== SM 40:2;O3 ==

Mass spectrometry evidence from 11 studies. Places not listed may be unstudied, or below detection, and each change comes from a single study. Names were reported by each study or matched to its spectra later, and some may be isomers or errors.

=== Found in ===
blood serum (Homo sapiens); 3 studies
blood serum (Bos taurus); 1 study
induced pluripotent stem cells (Homo sapiens); 1 study
pluripotent stem cells (Homo sapiens); 1 study
anterior foregut endoderm (Homo sapiens); 1 study
lung progenitor cells (Homo sapiens); 1 study
brain (Mus musculus); 1 study
blood serum (Mus musculus); 1 study
skeletal muscle (Mus musculus); 1 study
cultured cells (Mycoplasma mycoides); 1 study
blood serum (Oncorhynchus mykiss); 1 study
blood serum (Rattus norvegicus); 1 study